== Polar metabolites identified in serum from adults with NAFLD-related cirrhosis ==

Serum was collected at a baseline research visit from adults with cirrhosis caused by nonalcoholic fatty liver disease, a cohort that included patients with compensated and decompensated disease. Decompensation means complications such as ascites, variceal bleeding or hepatic encephalopathy. Polar metabolites were extracted and separated by hydrophilic interaction liquid chromatography, then identified by matching fragment spectra to reference libraries.

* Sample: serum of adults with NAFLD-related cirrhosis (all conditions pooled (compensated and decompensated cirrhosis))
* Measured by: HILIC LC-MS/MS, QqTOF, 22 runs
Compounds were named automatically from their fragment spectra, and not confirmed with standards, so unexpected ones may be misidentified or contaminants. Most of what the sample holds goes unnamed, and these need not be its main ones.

* Cystine; seen in 15 of 22 runs
* Aspartic acid; seen in 14 of 22 runs
* Citrulline; seen in 14 of 22 runs
* Glutamic acid; seen in 13 of 22 runs
* Kynurenine; seen in 13 of 22 runs
* Phenylacetylglutamine; seen in 12 of 22 runs
* Phenylalanine; seen in 11 of 22 runs
* Glutamine; seen in 9 of 22 runs
* Histidine; seen in 9 of 22 runs
* Tryptophan; seen in 9 of 22 runs
* SDMA; seen in 8 of 22 runs
* Tyrosine; seen in 7 of 22 runs
* 4-Acetamidobutanoic acid; seen in 6 of 22 runs
* Fructosyl-lysine; seen in 5 of 22 runs
* Nicotinamide; seen in 5 of 22 runs
* Omeprazole sulfone; seen in 5 of 22 runs
* Inosine; seen in 4 of 22 runs
* Methionine sulfoxide; seen in 4 of 22 runs
* Creatine; seen in 3 of 22 runs
* Homoarginine; seen in 3 of 22 runs
* N-Methyllysine; seen in 3 of 22 runs
* N1-Methyl-2-pyridone-5-carboxamide; seen in 3 of 22 runs
* Pantothenic acid; seen in 3 of 22 runs
* Pseudouridine; seen in 3 of 22 runs
* Taurine; seen in 3 of 22 runs
* Theobromine; seen in 3 of 22 runs
* Uric acid; seen in 3 of 22 runs
* 3-Methylhistidine; seen in 2 of 22 runs
* Glu-Gly; seen in 2 of 22 runs
* Glycocholic acid; seen in 2 of 22 runs
* Glycoursodeoxycholic acid; seen in 2 of 22 runs
* Ibuprofen carboxylic acid; seen in 2 of 22 runs
* N6-Threonylcarbamoyladenosine; seen in 2 of 22 runs

Phenylacetylglutamine, a product of gut-bacterial phenylalanine metabolism, was identified in many runs, consistent with the study's interest in the gut microbiome. Omeprazole sulfone and ibuprofen carboxylic acid are metabolites of a proton-pump inhibitor and a painkiller, so they reflect the patients' medication. Theobromine comes from diet, such as chocolate or tea.